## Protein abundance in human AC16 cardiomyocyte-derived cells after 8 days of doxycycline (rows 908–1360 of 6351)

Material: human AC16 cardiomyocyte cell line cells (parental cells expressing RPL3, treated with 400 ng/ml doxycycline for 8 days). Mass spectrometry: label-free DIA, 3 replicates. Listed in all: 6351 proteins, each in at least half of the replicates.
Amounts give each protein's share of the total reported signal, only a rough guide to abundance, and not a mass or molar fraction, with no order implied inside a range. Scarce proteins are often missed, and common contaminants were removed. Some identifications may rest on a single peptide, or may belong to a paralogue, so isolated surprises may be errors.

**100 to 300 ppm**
gene,accession,description
ABCE1,P61221,ATP-binding cassette sub-family E member 1
ABCF2,Q9UG63,ATP-binding cassette sub-family F member 2
ABRACL,Q9P1F3,Costars family protein ABRACL
ACADM,P11310,"Medium-chain specific acyl-CoA dehydrogenase, mitochondrial"
ACO1,P21399,Cytoplasmic aconitate hydratase
ACO2,Q99798,"Aconitate hydratase, mitochondrial"
ACOT9,Q9Y305,"Acyl-coenzyme A thioesterase 9, mitochondrial"
ACSL4,O60488,Long-chain-fatty-acid--CoA ligase 4
ACTR1A,P61163,Alpha-centractin
ACTR1B,P42025,Beta-centractin
ADAR,P55265,Double-stranded RNA-specific adenosine deaminase
ADK,P55263,Adenosine kinase
ADSL,P30566,Adenylosuccinate lyase
AHNAK2,Q8IVF2,Protein AHNAK2
AIMP1,Q12904,Aminoacyl tRNA synthase complex-interacting multifunctional protein 1
AIMP2,Q13155,Aminoacyl tRNA synthase complex-interacting multifunctional protein 2
AIP,O00170,AH receptor-interacting protein
AK4,P27144,"Adenylate kinase 4, mitochondrial"
AKR1A1,P14550,Aldo-keto reductase family 1 member A1
ALDH7A1,P49419,Alpha-aminoadipic semialdehyde dehydrogenase
ANLN,Q9NQW6,Anillin
ANPEP,P15144,Aminopeptidase N
ANXA11,P50995,Annexin A11
AP1M1,Q9BXS5,AP-1 complex subunit mu-1
AP2A1,O95782,AP-2 complex subunit alpha-1
AP2B1,P63010,AP-2 complex subunit beta
API5,Q9BZZ5,Apoptosis inhibitor 5
APOL2,Q9BQE5,Apolipoprotein L2
ARFGAP1,Q8N6T3,ADP-ribosylation factor GTPase-activating protein 1
ARHGEF2,Q92974,Rho guanine nucleotide exchange factor 2
ARL1,P40616,ADP-ribosylation factor-like protein 1
ARL3,P36405,ADP-ribosylation factor-like protein 3
ARL8B,Q9NVJ2,ADP-ribosylation factor-like protein 8B
ARPC1A,Q92747,Actin-related protein 2/3 complex subunit 1A
ARPC2,O15144,Actin-related protein 2/3 complex subunit 2
ARPC5L,Q9BPX5,Actin-related protein 2/3 complex subunit 5-like protein
ASNS,P08243,Asparagine synthetase [glutamine-hydrolyzing]
ASPH,Q12797,Aspartyl/asparaginyl beta-hydroxylase
ATG3,Q9NT62,Ubiquitin-like-conjugating enzyme ATG3
ATL3,Q6DD88,Atlastin-3
ATOX1,O00244,Copper transport protein ATOX1
ATP5F1E/ATP5F1EP2,P56381,"ATP synthase F(1) complex subunit epsilon, mitochondrial"
ATP5MG,O75964,"ATP synthase F(0) complex subunit g, mitochondrial"
ATP5PB,P24539,"ATP synthase peripheral stalk subunit b, mitochondrial"
ATP5PF,P18859,"ATP synthase peripheral stalk subunit F6, mitochondrial"
ATP5PO,P48047,"ATP synthase peripheral stalk subunit OSCP, mitochondrial"
ATP6V1A,P38606,V-type proton ATPase catalytic subunit A
ATP6V1E1,P36543,V-type proton ATPase subunit E 1
ATXN10,Q9UBB4,Ataxin-10
ATXN2L,Q8WWM7,Ataxin-2-like protein
B2M,P61769,Beta-2-microglobulin
BAG2,O95816,BAG family molecular chaperone regulator 2
BAG6,P46379,Large proline-rich protein BAG6
BAZ1B,Q9UIG0,Tyrosine-protein kinase BAZ1B
BCLAF1,Q9NYF8,Bcl-2-associated transcription factor 1
BOP1,Q14137,Ribosome biogenesis protein BOP1
BRIX1,Q8TDN6,Ribosome biogenesis protein BRX1 homolog
BTF3L4,Q96K17,Transcription factor BTF3 homolog 4
BZW2,Q9Y6E2,eIF5-mimic protein 1
CAP2,P40123,Adenylyl cyclase-associated protein 2
CAPN1,P07384,Calpain-1 catalytic subunit
CARS1,P49589,"Cysteine--tRNA ligase, cytoplasmic"
CAST,P20810,Calpastatin
CBFB,Q13951,Core-binding factor subunit beta
CBR3,O75828,Carbonyl reductase [NADPH] 3
CBX5,P45973,Chromobox protein homolog 5
CCAR1,Q8IX12,Cell division cycle and apoptosis regulator protein 1
CD151,P48509,CD151 antigen
CDC73,Q6P1J9,Parafibromin
CDK1,P06493,Cyclin-dependent kinase 1
CELF1,Q92879,CUGBP Elav-like family member 1
CERS2,Q96G23,Ceramide synthase 2
CFL2,Q9Y281,Cofilin-2
CHCHD2,Q9Y6H1,Coiled-coil-helix-coiled-coil-helix domain-containing protein 2
CHD4,Q14839,Chromodomain-helicase-DNA-binding protein 4
CHMP5,Q9NZZ3,Charged multivesicular body protein 5
CHORDC1,Q9UHD1,Cysteine and histidine-rich domain-containing protein 1
CIAPIN1,Q6FI81,Anamorsin
CIRBP,Q14011,Cold-inducible RNA-binding protein
CKAP5,Q14008,Cytoskeleton-associated protein 5
CLINT1,Q14677,Clathrin interactor 1
CLTB,P09497,Clathrin light chain B
CNP,P09543,"2',3'-cyclic-nucleotide 3'-phosphodiesterase"
CNPY2,Q9Y2B0,Protein canopy homolog 2
COL12A1,Q99715,Collagen alpha-1(XII) chain
COL3A1,P02461,Collagen alpha-1(III) chain
COL6A2,P12110,Collagen alpha-2(VI) chain
COPB1,P53618,Coatomer subunit beta
COPE,O14579,Coatomer subunit epsilon
COPS3,Q9UNS2,COP9 signalosome complex subunit 3
COPS5,Q92905,COP9 signalosome complex subunit 5
COX7C,P15954,"Cytochrome c oxidase subunit 7C, mitochondrial"
CPNE3,O75131,Copine-3
CPSF7,Q8N684,Cleavage and polyadenylation specificity factor subunit 7
CRKL,P46109,Crk-like protein
CSNK2A1,P68400,Casein kinase II subunit alpha
CSPG4,Q6UVK1,Chondroitin sulfate proteoglycan 4
CTNNBL1,Q8WYA6,Beta-catenin-like protein 1
CTNND1,O60716,Catenin delta-1
CTSA,P10619,Lysosomal protective protein
CTSZ,Q9UBR2,Cathepsin Z
CUL4B,Q13620,Cullin-4B
CYC1,P08574,"Cytochrome c1, heme protein, mitochondrial"
CYRIB,Q9NUQ9,CYFIP-related Rac1 interactor B
DBI,P07108,Acyl-CoA-binding protein
DBNL,Q9UJU6,Drebrin-like protein
DDAH2,O95865,Putative hydrolase DDAH2
DDX19A,Q9NUU7,ATP-dependent RNA helicase DDX19A
DDX27,Q96GQ7,Probable ATP-dependent RNA helicase DDX27
DDX41,Q9UJV9,Probable ATP-dependent RNA helicase DDX41
DDX42,Q86XP3,ATP-dependent RNA helicase DDX42
DDX47,Q9H0S4,Probable ATP-dependent RNA helicase DDX47
DENR,O43583,Density-regulated protein
DERL1,Q9BUN8,Derlin-1
DHCR7,Q9UBM7,7-dehydrocholesterol reductase
DHX16,O60231,Pre-mRNA-splicing factor ATP-dependent RNA helicase DHX16
DHX30,Q7L2E3,ATP-dependent RNA helicase DHX30
DIAPH1,O60610,Protein diaphanous homolog 1
DKC1,O60832,H/ACA ribonucleoprotein complex subunit DKC1
DLC1,Q96QB1,Rho GTPase-activating protein 7
DLD,P09622,"Dihydrolipoyl dehydrogenase, mitochondrial"
DNAJC8,O75937,DnaJ homolog subfamily C member 8
DNM2,P50570,Dynamin-2
DRG1,Q9Y295,Developmentally-regulated GTP-binding protein 1
DYNC1LI1,Q9Y6G9,Cytoplasmic dynein 1 light intermediate chain 1
DYNC1LI2,O43237,Cytoplasmic dynein 1 light intermediate chain 2
DYNLL1,P63167,"Dynein light chain 1, cytoplasmic"
EBNA1BP2,Q99848,Probable rRNA-processing protein EBP2
EBP,Q15125,"3-beta-hydroxysteroid-Delta(8),Delta(7)-isomerase"
EEF1E1,O43324,Eukaryotic translation elongation factor 1 epsilon-1
EFHD2,Q96C19,EF-hand domain-containing protein D2
EHD1,Q9H4M9,EH domain-containing protein 1
EHD3,Q9NZN3,EH domain-containing protein 3
EHD4,Q9H223,EH domain-containing protein 4
EIF3I,Q13347,Eukaryotic translation initiation factor 3 subunit I
EIF3K,Q9UBQ5,Eukaryotic translation initiation factor 3 subunit K
EIF4E,P06730,Eukaryotic translation initiation factor 4E
EIF4G2,P78344,Eukaryotic translation initiation factor 4 gamma 2
EIF5B,O60841,Eukaryotic translation initiation factor 5B
EMC1,Q8N766,ER membrane protein complex subunit 1
EMP3,P54852,Epithelial membrane protein 3
ENAH,Q8N8S7,Protein enabled homolog
EPB41L2,O43491,Band 4.1-like protein 2
ERLIN1,O75477,Erlin-1
ERLIN2,O94905,Erlin-2
ERO1A,Q96HE7,ERO1-like protein alpha
ERP44,Q9BS26,Endoplasmic reticulum resident protein 44
ESD,P10768,S-formylglutathione hydrolase
ETFB,P38117,Electron transfer flavoprotein subunit beta
FABP5,Q01469,Fatty acid-binding protein 5
FADS2,O95864,Acyl-CoA 6-desaturase
FAM162A,Q96A26,Protein FAM162A
FAM3C,Q92520,Protein FAM3C
FAM50A,Q14320,Protein FAM50A
FAM50B,Q9Y247,Protein FAM50B
FAM98A,Q8NCA5,Protein FAM98A
FES,P07332,Tyrosine-protein kinase Fes/Fps
FHL1,Q13642,Four and a half LIM domains protein 1
FKBP2,P26885,Peptidyl-prolyl cis-trans isomerase FKBP2
FKBP9,O95302,Peptidyl-prolyl cis-trans isomerase FKBP9
FLII,Q13045,Protein flightless-1 homolog
FSTL1,Q12841,Follistatin-related protein 1
FYTTD1,Q96QD9,UAP56-interacting factor
GALNT2,Q10471,Polypeptide N-acetylgalactosaminyltransferase 2
GBE1,Q04446,"1,4-alpha-glucan-branching enzyme"
GDI1,P31150,Rab GDP dissociation inhibitor alpha
GET3,O43681,ATPase GET3
GFM1,Q96RP9,"Elongation factor G, mitochondrial"
GFPT1,Q06210,Glutamine--fructose-6-phosphate aminotransferase [isomerizing] 1
GFPT2,O94808,Glutamine--fructose-6-phosphate aminotransferase [isomerizing] 2
GLG1,Q92896,Golgi apparatus protein 1
GMPPA,Q96IJ6,Mannose-1-phosphate guanylyltransferase regulatory subunit alpha
GNA11,P29992,Guanine nucleotide-binding protein subunit alpha-11
GNAI3,P08754,Guanine nucleotide-binding protein G(i) subunit alpha-3
GNS,P15586,N-acetylglucosamine-6-sulfatase
GOLIM4,O00461,Golgi integral membrane protein 4
GOLT1B,Q9Y3E0,Vesicle transport protein GOT1B
GORASP2,Q9H8Y8,Golgi reassembly-stacking protein 2
GPATCH4,Q5T3I0,G patch domain-containing protein 4
GRHPR,Q9UBQ7,Glyoxylate reductase/hydroxypyruvate reductase
GRWD1,Q9BQ67,Glutamate-rich WD repeat-containing protein 1
GSS,P48637,Glutathione synthetase
GTPBP4,Q9BZE4,GTP-binding protein 4
H1-10,Q92522,Histone H1.10
HACD3,Q9P035,Very-long-chain (3R)-3-hydroxyacyl-CoA dehydratase 3
HADH,Q16836,"Hydroxyacyl-coenzyme A dehydrogenase, mitochondrial"
HAT1,O14929,Histone acetyltransferase type B catalytic subunit
HEXB,P07686,Beta-hexosaminidase subunit beta
HGS,O14964,Hepatocyte growth factor-regulated tyrosine kinase substrate
HMGN1,P05114,Non-histone chromosomal protein HMG-14
HMGN2,P05204,Non-histone chromosomal protein HMG-17
HNRNPLL,Q8WVV9,Heterogeneous nuclear ribonucleoprotein L-like
HNRNPUL1,Q9BUJ2,Heterogeneous nuclear ribonucleoprotein U-like protein 1
HP1BP3,Q5SSJ5,Heterochromatin protein 1-binding protein 3
HPCAL1,P37235,Hippocalcin-like protein 1
HSPBP1,Q9NZL4,Hsp70-binding protein 1
HSPG2,P98160,Basement membrane-specific heparan sulfate proteoglycan core protein
IARS1,P41252,"Isoleucine--tRNA ligase, cytoplasmic"
IDI1,Q13907,Isopentenyl-diphosphate Delta-isomerase 1
IFI16,Q16666,Gamma-interferon-inducible protein 16
IFI44,Q8TCB0,Interferon-induced protein 44
IGF2BP1,Q9NZI8,Insulin-like growth factor 2 mRNA-binding protein 1
IQCC,Q4KMZ1,IQ domain-containing protein C
ITGA3,P26006,Integrin alpha-3
ITGA5,P08648,Integrin alpha-5
KLC2,Q9H0B6,Kinesin light chain 2
KPNA6,O60684,Importin subunit alpha-7
KRT18,P05783,"Keratin, type I cytoskeletal 18"
LAMP2,P13473,Lysosome-associated membrane glycoprotein 2
LAP3,P28838,Cytosol aminopeptidase
LBR,Q14739,Delta(14)-sterol reductase LBR
LETM1,O95202,Mitochondrial proton/calcium exchanger protein
LIMS1,P48059,LIM and senescent cell antigen-like-containing domain protein 1
LMAN1,P49257,Protein ERGIC-53
LONP1,P36776,"Lon protease homolog, mitochondrial"
LSM2,Q9Y333,U6 snRNA-associated Sm-like protein LSm2
LSM6,P62312,U6 snRNA-associated Sm-like protein LSm6
LSM7,Q9UK45,U6 snRNA-associated Sm-like protein LSm7
MAGED2,Q9UNF1,Melanoma-associated antigen D2
MAGT1,Q9H0U3,Dolichyl-diphosphooligosaccharide--protein glycosyltransferase subunit MAGT1
MANF,P55145,Mesencephalic astrocyte-derived neurotrophic factor
MAP1LC3B/MAP1LC3B2,Q9GZQ8,Microtubule-associated protein 1 light chain 3 beta
MAP2K2,P36507,Dual specificity mitogen-activated protein kinase kinase 2
MAP7D1,Q3KQU3,MAP7 domain-containing protein 1
MBNL1,Q9NR56,Muscleblind-like protein 1
MBOAT7,Q96N66,Membrane-bound acylglycerophosphatidylinositol O-acyltransferase MBOAT7
MCM5,P33992,DNA replication licensing factor MCM5
MCTS1,Q9ULC4,Malignant T-cell-amplified sequence 1
MDN1,Q9NU22,Midasin
MESD,Q14696,LRP chaperone MESD
METAP2,P50579,Methionine aminopeptidase 2
MGST1,P10620,Microsomal glutathione S-transferase 1
MGST3,O14880,"Glutathione S-transferase 3, mitochondrial"
MLEC,Q14165,Malectin
MOGS,Q13724,Mannosyl-oligosaccharide glucosidase
MPDU1,O75352,Mannose-P-dolichol utilization defect 1 protein
MRPL12,P52815,Large ribosomal subunit protein bL12m
MSH2,P43246,DNA mismatch repair protein Msh2
MT2A,P02795,Metallothionein-2
MTA2,O94776,Metastasis-associated protein MTA2
MTCH2,Q9Y6C9,Mitochondrial carrier homolog 2
MTHFD2,P13995,"Bifunctional methylenetetrahydrofolate dehydrogenase/cyclohydrolase, mitochondrial"
MTREX,P42285,Exosome RNA helicase MTR4
MYCBP,Q99417,c-Myc-binding protein
MYH14,Q7Z406,Myosin-14
MYOF,Q9NZM1,Myoferlin
NAA50,Q9GZZ1,N-alpha-acetyltransferase 50
NAGK,Q9UJ70,N-acetyl-D-glucosamine kinase
NAMPT,P43490,Nicotinamide phosphoribosyltransferase
NANS,Q9NR45,N-acetylneuraminate-9-phosphate synthase
NCAPD2,Q15021,Condensin complex subunit 1
NCBP1,Q09161,Nuclear cap-binding protein subunit 1
NCEH1,Q6PIU2,Neutral cholesterol ester hydrolase 1
NDUFA5,Q16718,NADH dehydrogenase [ubiquinone] 1 alpha subcomplex subunit 5
NDUFB10,O96000,NADH dehydrogenase [ubiquinone] 1 beta subcomplex subunit 10
NDUFS1,P28331,"NADH-ubiquinone oxidoreductase 75 kDa subunit, mitochondrial"
NDUFS3,O75489,"NADH dehydrogenase [ubiquinone] iron-sulfur protein 3, mitochondrial"
NDUFV2,P19404,"NADH dehydrogenase [ubiquinone] flavoprotein 2, mitochondrial"
NEK7,Q8TDX7,Serine/threonine-protein kinase Nek7
NIBAN2,Q96TA1,Protein Niban 2
NMT1,P30419,Glycylpeptide N-tetradecanoyltransferase 1
NOC2L,Q9Y3T9,Nucleolar complex protein 2 homolog
NOLC1,Q14978,Nucleolar and coiled-body phosphoprotein 1
NOP2,P46087,28S rRNA (cytosine(4447)-C(5))-methyltransferase
NOP56,O00567,Nucleolar protein 56
NPC2,P61916,NPC intracellular cholesterol transporter 2
NPEPPS,P55786,Puromycin-sensitive aminopeptidase
NPLOC4,Q8TAT6,Nuclear protein localization protein 4 homolog
NSF,P46459,Vesicle-fusing ATPase
NSUN7,Q8NE18,Putative methyltransferase NSUN7
NTMT1,Q9BV86,N-terminal Xaa-Pro-Lys N-methyltransferase 1
NUCB1,Q02818,Nucleobindin-1
NUCB2,P80303,Nucleobindin-2
NUP153,P49790,Nuclear pore complex protein Nup153
NUP155,O75694,Nuclear pore complex protein Nup155
NUP205,Q92621,Nuclear pore complex protein Nup205
NUP88,Q99567,Nuclear pore complex protein Nup88
NUP93,Q8N1F7,Nuclear pore complex protein Nup93
OAT,P04181,"Ornithine aminotransferase, mitochondrial"
OGDH,Q02218,2-oxoglutarate dehydrogenase complex component E1
OSTC,Q9NRP0,Oligosaccharyltransferase complex subunit OSTC
PACSIN2,Q9UNF0,Protein kinase C and casein kinase substrate in neurons protein 2
PAFAH1B2,P68402,Platelet-activating factor acetylhydrolase IB subunit alpha2
PALLD,Q8WX93,Palladin
PBDC1,Q9BVG4,Protein PBDC1
PDAP1,Q13442,28 kDa heat- and acid-stable phosphoprotein
PDHA1,P08559,"Pyruvate dehydrogenase E1 component subunit alpha, somatic form, mitochondrial"
PDHB,P11177,"Pyruvate dehydrogenase E1 component subunit beta, mitochondrial"
PDLIM5,Q96HC4,PDZ and LIM domain protein 5
PFAS,O15067,Phosphoribosylformylglycinamidine synthase
PFDN6,O15212,Prefoldin subunit 6
PGAM5,Q96HS1,"Serine/threonine-protein phosphatase PGAM5, mitochondrial"
PGM2,Q96G03,Phosphopentomutase
PIAS4,Q8N2W9,E3 SUMO-protein ligase PIAS4
PIGT,Q969N2,GPI-anchor transamidase component PIGT
PIN1,Q13526,Peptidyl-prolyl cis-trans isomerase NIMA-interacting 1
PIN4,Q9Y237,Peptidyl-prolyl cis-trans isomerase NIMA-interacting 4
PLD3,Q8IV08,5'-3' exonuclease PLD3
PLIN3,O60664,Perilipin-3
PNN,Q9H307,Pinin
PNPT1,Q8TCS8,"Polyribonucleotide nucleotidyltransferase 1, mitochondrial"
PPA1,Q15181,Inorganic pyrophosphatase
PPM1G,O15355,Protein phosphatase 1G
PPP1R18,Q6NYC8,Phostensin
PPP5C,P53041,Serine/threonine-protein phosphatase 5
PQBP1,O60828,Polyglutamine-binding protein 1
PRDX4,Q13162,Peroxiredoxin-4
PRKAR1A,P10644,cAMP-dependent protein kinase type I-alpha regulatory subunit
PRPF6,O94906,Pre-mRNA-processing factor 6
PRPF8,Q6P2Q9,Pre-mRNA-processing-splicing factor 8
PRRC2C,Q9Y520,Protein PRRC2C
PSIP1,O75475,PC4 and SFRS1-interacting protein
PSMA2,P25787,Proteasome subunit alpha type-2
PSMB4,P28070,Proteasome subunit beta type-4
PSMD13,Q9UNM6,26S proteasome non-ATPase regulatory subunit 13
PSMD5,Q16401,26S proteasome non-ATPase regulatory subunit 5
PSMD6,Q15008,26S proteasome non-ATPase regulatory subunit 6
PSMD7,P51665,26S proteasome non-ATPase regulatory subunit 7
PSMD8,P48556,26S proteasome non-ATPase regulatory subunit 8
PSMD9,O00233,26S proteasome non-ATPase regulatory subunit 9
PSME2,Q9UL46,Proteasome activator complex subunit 2
PSMF1,Q92530,Proteasome inhibitor PI31 subunit
PSMG2,Q969U7,Proteasome assembly chaperone 2
PSPC1,Q8WXF1,Paraspeckle component 1
PTK2,Q05397,Focal adhesion kinase 1
PTK7,Q13308,Inactive tyrosine-protein kinase 7
PTPA,Q15257,Serine/threonine-protein phosphatase 2A activator
PTPN1,P18031,Tyrosine-protein phosphatase non-receptor type 1
PTTG1IP,P53801,Pituitary tumor-transforming gene 1 protein-interacting protein
PYGB,P11216,"Glycogen phosphorylase, brain form"
QARS1,P47897,Glutamine--tRNA ligase
QKI,Q96PU8,KH domain-containing RNA-binding protein QKI
RAB10,P61026,Ras-related protein Rab-10
RAB11FIP1,Q6WKZ4,Rab11 family-interacting protein 1
RAB21,Q9UL25,Ras-related protein Rab-21
RANBP2,P49792,E3 SUMO-protein ligase RanBP2
RAP1GDS1,P52306,Rap1 GTPase-GDP dissociation stimulator 1
RBM8A,Q9Y5S9,RNA-binding protein 8A
REXO2,Q9Y3B8,"Oligoribonuclease, mitochondrial"
RFC5,P40937,Replication factor C subunit 5
RIC8A,Q9NPQ8,Chaperone Ric-8A
RNPEP,Q9H4A4,Aminopeptidase B
RPA1,P27694,Replication protein A 70 kDa DNA-binding subunit
RPA2,P15927,Replication protein A 32 kDa subunit
RPA3,P35244,Replication protein A 14 kDa subunit
RPL37A,P61513,Large ribosomal subunit protein eL43
RPS15,P62841,Small ribosomal subunit protein uS19
RRAS,P10301,Ras-related protein R-Ras
RRM1,P23921,Ribonucleoside-diphosphate reductase large subunit
RTN3,O95197,Reticulon-3
RTRAF,Q9Y224,"RNA transcription, translation and transport factor protein"
S100A16,Q96FQ6,Protein S100-A16
SAE1,Q9UBE0,SUMO-activating enzyme subunit 1
SAFB,Q15424,Scaffold attachment factor B1
SAMM50,Q9Y512,Sorting and assembly machinery component 50 homolog
SAP18,O00422,Histone deacetylase complex subunit SAP18
SBDS,Q9Y3A5,Ribosome maturation protein SBDS
SCFD1,Q8WVM8,Sec1 family domain-containing protein 1
SCRN1,Q12765,Secernin-1
SDCBP,O00560,Syntenin-1
SDHB,P21912,"Succinate dehydrogenase [ubiquinone] iron-sulfur subunit, mitochondrial"
SEC11A,P67812,Signal peptidase complex catalytic subunit SEC11A
SEC13,P55735,Protein SEC13 homolog
SEC23A,Q15436,Protein transport protein Sec23A
SEC24C,P53992,Protein transport protein Sec24C
SEPTIN11,Q9NVA2,Septin-11
SEPTIN2,Q15019,Septin-2
SEPTIN9,Q9UHD8,Septin-9
SF3A2,Q15428,Splicing factor 3A subunit 2
SGTA,O43765,Small glutamine-rich tetratricopeptide repeat-containing protein alpha
SH3BGRL,O75368,Adapter SH3BGRL
SIPA1,Q96FS4,Signal-induced proliferation-associated protein 1
SKP1,P63208,S-phase kinase-associated protein 1
SLC25A1,P53007,"Tricarboxylate transport protein, mitochondrial"
SLC25A24,Q6NUK1,Mitochondrial adenyl nucleotide antiporter SLC25A24
SLC39A7,Q92504,Zinc transporter SLC39A7
SMC2,O95347,Structural maintenance of chromosomes protein 2
SMC3,Q9UQE7,Structural maintenance of chromosomes protein 3
SMU1,Q2TAY7,WD40 repeat-containing protein SMU1
SNAP29,O95721,Synaptosomal-associated protein 29
SNRNP40,Q96DI7,U5 small nuclear ribonucleoprotein 40 kDa protein
SNRPF,P62306,Small nuclear ribonucleoprotein F
SNW1,Q13573,SNW domain-containing protein 1
SNX12,Q9UMY4,Sorting nexin-12
SNX27,Q96L92,Sorting nexin-27
SPCS2,Q15005,Signal peptidase complex subunit 2
SPCS3,P61009,Signal peptidase complex subunit 3
SRI,P30626,Sorcin
SRP9,P49458,Signal recognition particle 9 kDa protein
SRRT,Q9BXP5,Serrate RNA effector molecule homolog
SSBP1,Q04837,"Single-stranded DNA-binding protein, mitochondrial"
SSR3,Q9UNL2,Translocon-associated protein subunit gamma
ST7,Q9NRC1,Suppressor of tumorigenicity 7 protein
STOM,P27105,Stomatin
STOML2,Q9UJZ1,"Stomatin-like protein 2, mitochondrial"
SUMO1,P63165,Small ubiquitin-related modifier 1
SYAP1,Q96A49,Synapse-associated protein 1
TAX1BP3,O14907,Tax1-binding protein 3
TECR,Q9NZ01,Very-long-chain enoyl-CoA reductase
TEX2,Q8IWB9,Testis-expressed protein 2
TFAM,Q00059,"Transcription factor A, mitochondrial"
TFG,Q92734,Protein TFG
TGFB1I1,O43294,Transforming growth factor beta-1-induced transcript 1 protein
THRAP3,Q9Y2W1,Thyroid hormone receptor-associated protein 3
TIA1,P31483,Cytotoxic granule associated RNA binding protein TIA1
TIAL1,Q01085,Nucleolysin TIAR
TICAM2/TMED7,Q86XR7,TIR domain-containing adapter molecule 2
TIMM13,Q9Y5L4,Mitochondrial import inner membrane translocase subunit Tim13
TIMM8A,O60220,Mitochondrial import inner membrane translocase subunit Tim8 A
TIMM8B,Q9Y5J9,Mitochondrial import inner membrane translocase subunit Tim8 B
TIPRL,O75663,TIP41-like protein
TMA7,Q9Y2S6,Translation machinery-associated protein 7
TMED2,Q15363,Transmembrane emp24 domain-containing protein 2
TMEM167A,Q8TBQ9,Protein kish-A
TMEM33,P57088,Transmembrane protein 33
TMEM43,Q9BTV4,Transmembrane protein 43
TNPO1,Q92973,Transportin-1
TOMM34,Q15785,Mitochondrial import receptor subunit TOM34
TOMM40,O96008,Mitochondrial import receptor subunit TOM40 homolog
TOP2A,P11388,DNA topoisomerase 2-alpha
TOP3B,O95985,DNA topoisomerase 3-beta-1
TPR,P12270,Nucleoprotein TPR
TRA2B,P62995,Transformer-2 protein homolog beta
TRAM1,Q15629,Translocating chain-associated membrane protein 1
TRAP1,Q12931,"Heat shock protein 75 kDa, mitochondrial"
TTC1,Q99614,Tetratricopeptide repeat protein 1
TUBAL3,A6NHL2,Tubulin alpha chain-like 3
TXLNA,P40222,Alpha-taxilin
TYMS,P04818,Thymidylate synthase
UBA2,Q9UBT2,SUMO-activating enzyme subunit 2
UBE2C,O00762,Ubiquitin-conjugating enzyme E2 C
UBE2D2/UBE2D3,P62837,Ubiquitin-conjugating enzyme E2 D2
UBE2V2,Q15819,Ubiquitin-conjugating enzyme E2 variant 2
UBQLN1,Q9UMX0,Ubiquilin-1
UCHL1,P09936,Ubiquitin carboxyl-terminal hydrolase isozyme L1
UFD1,Q92890,Ubiquitin recognition factor in ER-associated degradation protein 1
UGP2,Q16851,UTP--glucose-1-phosphate uridylyltransferase
UMPS,P11172,Uridine 5'-monophosphate synthase
UPF1,Q92900,Regulator of nonsense transcripts 1
UQCRC2,P22695,"Cytochrome b-c1 complex subunit 2, mitochondrial"
UQCRH,P07919,"Cytochrome b-c1 complex subunit 6, mitochondrial"
USO1,O60763,General vesicular transport factor p115
USP5,P45974,Ubiquitin carboxyl-terminal hydrolase 5
USP7,Q93009,Ubiquitin carboxyl-terminal hydrolase 7
VBP1,P61758,Prefoldin subunit 3
VDAC3,Q9Y277,Non-selective voltage-gated ion channel VDAC3
VMA21,Q3ZAQ7,Vacuolar ATPase assembly integral membrane protein VMA21
WARS1,P23381,"Tryptophan--tRNA ligase, cytoplasmic"
WDR18,Q9BV38,WD repeat-containing protein 18
XPO5,Q9HAV4,Exportin-5
ZC3H15,Q8WU90,Zinc finger CCCH domain-containing protein 15
ZMPSTE24,O75844,CAAX prenyl protease 1 homolog
ZRANB2,O95218,Zinc finger Ran-binding domain-containing protein 2